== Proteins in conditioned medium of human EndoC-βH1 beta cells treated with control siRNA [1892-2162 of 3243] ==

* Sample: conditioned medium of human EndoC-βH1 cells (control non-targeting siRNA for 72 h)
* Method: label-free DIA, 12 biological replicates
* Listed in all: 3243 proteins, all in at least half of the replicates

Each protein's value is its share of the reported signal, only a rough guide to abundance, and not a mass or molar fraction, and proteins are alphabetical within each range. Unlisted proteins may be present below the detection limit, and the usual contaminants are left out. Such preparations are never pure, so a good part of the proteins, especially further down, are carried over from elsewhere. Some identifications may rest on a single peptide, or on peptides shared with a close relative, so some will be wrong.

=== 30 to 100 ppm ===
* ABHD11 — annotated in: mitochondrion
* ABI2 — annotated in: cytoplasm and nucleus
* ACO1 — annotated in: cytoplasm and cytosol
* ACOT2/ACOT1 — annotated in: mitochondrion
* ACTR10 — annotated in: cytoplasm and cytoskeleton
* ADH6 — annotated in: cytoplasm
* AGO2 — annotated in: cytoplasm and p-body
* AHCYL1 — annotated in: endoplasmic reticulum and cytoplasm
* AIMP2 — annotated in: cytoplasm and cytosol
* AKAP8L — annotated in: nucleus and pml body
* AKT1S1 — annotated in: cytoplasm and cytosol
* AMACR — annotated in: peroxisome and mitochondrion
* ANXA2 — annotated in: secreted and extracellular space
* AP1G2 — annotated in: Golgi and cytoplasmic vesicle membrane
* AP1S1 — annotated in: Golgi and cytoplasmic vesicle membrane
* ARFGAP2 — annotated in: cytoplasm and Golgi
* ARFGAP3 — annotated in: cytoplasm and Golgi
* ARHGEF5 — annotated in: cytoplasm and nucleus
* ARL6IP4 — annotated in: nucleus and nucleolus
* ARMC10 — annotated in: endoplasmic reticulum and mitochondrion
* ARPIN — annotated in: cell projection and lamellipodium
* ATP8A1 — annotated in: cytoplasmic vesicle and secretory vesicle
* B3GAT3 — annotated in: Golgi
* BAG6 — annotated in: cytoplasm and cytosol
* BAX — annotated in: mitochondrion and cytoplasm
* BLOC1S5
* BMP5 — annotated in: secreted
* BMP8B/BMP8A — annotated in: secreted
* BORCS5 — annotated in: lysosome
* BROX — annotated in: nucleus
* C1QL1 — annotated in: secreted
* C2 — annotated in: secreted and cell surface
* C5orf22
* CALB2 — annotated in: synapse and cell projection
* CD276 — annotated in: membrane
* CDC26 — annotated in: nucleus
* CDK4 — annotated in: cytoplasm and nucleus
* CDKN2AIP — annotated in: nucleus and nucleoplasm
* CEP43 — annotated in: cytoplasm and cytoskeleton
* CETN2 — annotated in: cytoplasm and cytoskeleton
* CFB — annotated in: secreted and cell surface
* CHAMP1 — annotated in: nucleus and chromosome
* CHCHD4 — annotated in: mitochondrion
* CHMP4C — annotated in: cytoplasm and cytosol
* CKS2
* CLN5 — annotated in: lysosome and membrane
* CLNS1A — annotated in: cytoplasm and cytosol
* CNOT7 — annotated in: nucleus and cytoplasm
* COPS5 — annotated in: cytoplasm and cytosol
* CORO7 — annotated in: Golgi and cytoplasmic vesicle
* CPLX1 — annotated in: cytoplasm and cytosol
* CSNK2A1 — annotated in: nucleus
* CTNNB1 — annotated in: cytoplasm and nucleus
* CTR9 — annotated in: nucleus
* CUL1
* CUTC — annotated in: cytoplasm and nucleus
* CWC27 — annotated in: nucleus
* CWF19L1
* DCHS1 — annotated in: cell membrane
* DCTN6 — annotated in: cytoplasm and cytoskeleton
* DDX23 — annotated in: nucleus and chromosome
* DIDO1 — annotated in: cytoplasm and nucleus
* DNAJC1 — annotated in: endoplasmic reticulum and nucleus
* DXO — annotated in: nucleus
* DYNC1LI1 — annotated in: cytoplasm and chromosome
* ECHDC1 — annotated in: cytoplasm and cytosol
* EEF1E1 — annotated in: cytoplasm and cytosol
* EIF3H — annotated in: cytoplasm
* EIF4EBP2 — annotated in: cytoplasm and nucleus
* EIPR1 — annotated in: Golgi
* ELOA — annotated in: nucleus
* ENAH — annotated in: cytoplasm and cytoskeleton
* EPN1 — annotated in: cytoplasm and cell membrane
* EPS15 — annotated in: cytoplasm and cell membrane
* EPS8L2 — annotated in: cytoplasm and cell projection
* ERI3
* EXOSC4 — annotated in: cytoplasm and nucleus
* FAM3A — annotated in: secreted
* FARSA — annotated in: cytoplasm
* FHIT — annotated in: cytoplasm and mitochondrion
* FXR1 — annotated in: cytoplasm and cytoplasmic ribonucleoprotein granule
* FXYD6 — annotated in: cell membrane
* GAA — annotated in: lysosome
* GINS2 — annotated in: nucleus and chromosome
* GMPPB — annotated in: cytoplasm
* GNG12 — annotated in: cell membrane
* GPHN — annotated in: postsynaptic cell membrane and cell membrane
* GPRIN3
* GSTM5 — annotated in: cytoplasm
* GSTT2/GSTT2B — annotated in: cytoplasm and cytosol
* GTF2F1 — annotated in: nucleus
* HDAC2 — annotated in: nucleus and cytoplasm
* HDLBP — annotated in: cytoplasm and nucleus
* HMOX2 — annotated in: microsome membrane and endoplasmic reticulum
* HP1BP3 — annotated in: nucleus and chromosome
* HSP90AB4P — annotated in: cytoplasm
* HSPBP1
* IL1RAP — annotated in: cell membrane and secreted
* IMPDH2 — annotated in: cytoplasm and nucleus
* INSM1 — annotated in: nucleus
* KIAA1143
* KIFBP — annotated in: cytoplasm and cytoskeleton
* KLC2 — annotated in: cytoplasm and cytoskeleton
* KPNA2 — annotated in: cytoplasm and nucleus
* KPNA5/KPNA1 — annotated in: cytoplasm
* LAGE3 — annotated in: cytoplasm and nucleus
* LAMTOR1 — annotated in: lysosome and late endosome membrane
* LARS1 — annotated in: cytoplasm
* LENG1
* LINGO1 — annotated in: cell membrane
* LPIN3 — annotated in: nucleus
* LUC7L3 — annotated in: nucleus
* LYSMD1
* LZTFL1 — annotated in: cytoplasm
* MAN1A2 — annotated in: Golgi
* MAPK8 — annotated in: cytoplasm and nucleus
* MB21D2
* MCFD2 — annotated in: endoplasmic reticulum and Golgi
* MCM7 — annotated in: nucleus and chromosome
* MED15 — annotated in: cytoplasm and nucleus
* MEPCE — annotated in: nucleus
* METTL3 — annotated in: nucleus and cytoplasm
* MFGE8 — annotated in: membrane and secreted
* MIA3 — annotated in: endoplasmic reticulum
* MOV10 — annotated in: cytoplasm and p-body
* MRPL49 — annotated in: mitochondrion
* MRTFB — annotated in: nucleus
* MYO18A — annotated in: Golgi and cytoplasm
* NAA50 — annotated in: cytoplasm and nucleus
* NAPB — annotated in: membrane
* NAPG — annotated in: membrane and Golgi
* NCBP1 — annotated in: nucleus and cytoplasm
* NCK2 — annotated in: cytoplasm and endoplasmic reticulum
* NCOA5 — annotated in: nucleus
* NECAP2 — annotated in: cytoplasmic vesicle and clathrin-coated vesicle membrane
* NHP2 — annotated in: nucleus and nucleolus
* NOLC1 — annotated in: nucleus and nucleolus
* NPLOC4 — annotated in: cytoplasm and cytosol
* NRBP1 — annotated in: cytoplasm and cell cortex
* NSF — annotated in: cytoplasm
* NSL1 — annotated in: nucleus and chromosome
* NT5DC3
* NUDT14 — annotated in: cytoplasm
* NUDT2
* NUP153 — annotated in: nucleus and nuclear pore complex
* NUP214 — annotated in: nucleus and nuclear pore complex
* NUP62 — annotated in: nucleus and nuclear pore complex
* ORC2 — annotated in: nucleus
* OXSM — annotated in: mitochondrion
* PAF1 — annotated in: nucleus
* PAK1 — annotated in: cytoplasm and cell junction
* PDCL3 — annotated in: cytoplasm and perinuclear region
* PGM3
* PHGDH
* PICALM — annotated in: cell membrane and membrane
* PIR — annotated in: nucleus and cytoplasm
* PKN1 — annotated in: cytoplasm and nucleus
* PKN2 — annotated in: cytoplasm and nucleus
* PLA2G15 — annotated in: lysosome and secreted
* PLEKHG3 — annotated in: cytoplasm and cytoskeleton
* PLXNB2 — annotated in: cell membrane
* POLR1G — annotated in: nucleus and nucleolus
* PPFIA1 — annotated in: cytoplasm and cell cortex
* PPM1H — annotated in: nucleus and cytoplasm
* PPP1CC — annotated in: cytoplasm and nucleus
* PPP3CA — annotated in: cytoplasm and cell membrane
* PPT1 — annotated in: lysosome and secreted
* PRAF2 — annotated in: endosome membrane
* PREPL — annotated in: cytoplasm and cytosol
* PRNP — annotated in: cell membrane and Golgi
* PRPS2
* PSIP1 — annotated in: nucleus
* PSMG3
* PSMG4
* PTPRS — annotated in: cell membrane and cell projection
* PUDP
* PUM1 — annotated in: cytoplasm and p-body
* PURB — annotated in: nucleus
* PXDN — annotated in: secreted and extracellular space
* QNG1
* RAB14 — annotated in: recycling endosome and early endosome membrane
* RANGAP1 — annotated in: cytoplasm and nucleus
* RBBP9
* RBM22 — annotated in: nucleus and cytoplasm
* RBM33 — annotated in: nucleus and cytoplasm
* RBM4B/RBM4 — annotated in: nucleus and nucleolus
* REPS1 — annotated in: membrane and clathrin-coated pit
* ROCK1 — annotated in: cytoplasm and cytoskeleton
* RPL21 — annotated in: cytoplasm and cytosol
* RPL24 — annotated in: cytoplasm
* RPL28 — annotated in: cytoplasm
* RPL3 — annotated in: nucleus and nucleolus
* RPRD1A — annotated in: nucleus
* RPRD2
* RRM1 — annotated in: cytoplasm
* RSF1 — annotated in: nucleus
* RWDD1
* SAA4 — annotated in: secreted
* SAP18 — annotated in: nucleus and cytoplasm
* SAP30BP — annotated in: nucleus
* SBDS — annotated in: cytoplasm and nucleus
* SCAF1 — annotated in: nucleus
* SCAF4 — annotated in: nucleus
* SCAF8 — annotated in: nucleus
* SCRN3
* SDF2 — annotated in: secreted
* SERPINA6 — annotated in: secreted
* SETD3 — annotated in: cytoplasm and nucleus
* SGSH — annotated in: lysosome
* SH3GL1 — annotated in: cytoplasm and early endosome membrane
* SH3GL2 — annotated in: cytoplasm and membrane
* SHPK — annotated in: cytoplasm
* SLC12A2 — annotated in: basolateral cell membrane
* SLK — annotated in: cytoplasm
* SMARCA4 — annotated in: nucleus
* SNAP25 — annotated in: cytoplasm and perinuclear region
* SNAP29 — annotated in: cytoplasm and Golgi
* SNX27 — annotated in: early endosome membrane and cytoplasm
* SPAG7 — annotated in: nucleus
* SPTBN2 — annotated in: cytoplasm and cytoskeleton
* SRSF4 — annotated in: nucleus
* SSBP2/SSBP3 — annotated in: nucleus
* STAM2 — annotated in: cytoplasm and early endosome membrane
* STK4 — annotated in: cytoplasm and nucleus
* STRN — annotated in: cytoplasm and membrane
* STX10 — annotated in: Golgi
* STX16 — annotated in: Golgi and cytoplasm
* SUOX — annotated in: mitochondrion
* SVIP — annotated in: membrane and smooth endoplasmic reticulum membrane
* SWAP70 — annotated in: cytoplasm and cell membrane
* SYPL1 — annotated in: cytoplasmic vesicle membrane and melanosome
* TACC3 — annotated in: cytoplasm and cytoskeleton
* TARBP2 — annotated in: cytoplasm and perinuclear region
* TBC1D5 — annotated in: endosome membrane and cytoplasmic vesicle
* TCOF1 — annotated in: nucleus and nucleolus
* TERF2IP — annotated in: nucleus and cytoplasm
* TPK1
* TPMT — annotated in: cytoplasm
* TPRKB — annotated in: cytoplasm and cytosol
* TRIM33 — annotated in: nucleus
* TSC22D1 — annotated in: cytoplasm and nucleus
* TSR2
* TTLL12 — annotated in: cytoplasm and midbody
* TUBB2A — annotated in: cytoplasm and cytoskeleton
* U2SURP — annotated in: nucleus
* UBAP2 — annotated in: nucleus and chromosome
* UBE3A — annotated in: cytoplasm and nucleus
* UHRF1 — annotated in: nucleus
* USP39 — annotated in: nucleus
* VASN — annotated in: membrane and secreted
* VASP — annotated in: cytoplasm and cytoskeleton
* VPS28 — annotated in: cell membrane and late endosome membrane
* VPS4B — annotated in: late endosome membrane
* VTI1B — annotated in: early endosome membrane and late endosome membrane
* VWA5B2
* WASF1 — annotated in: cytoplasm and cytoskeleton
* WASF2 — annotated in: cytoplasm and cytoskeleton
* WBP11 — annotated in: nucleus and cytoplasm
* WBP2 — annotated in: cytoplasm and nucleus
* WDHD1 — annotated in: nucleus and nucleoplasm
* WDR44 — annotated in: cytoplasm and cytosol
* WDR48 — annotated in: nucleus and cytoplasm
* WFS1 — annotated in: endoplasmic reticulum and cytoplasmic vesicle
* WTAP — annotated in: nucleus and nucleoplasm
* XPO7 — annotated in: cytoplasm and nucleus
* YEATS4 — annotated in: nucleus
* ZCCHC3 — annotated in: cytoplasm
* ZFAND2B — annotated in: endoplasmic reticulum
* ZFR — annotated in: nucleus and cytoplasm
* ZG16B — annotated in: secreted and cytoplasm
* ZMYM2 — annotated in: nucleus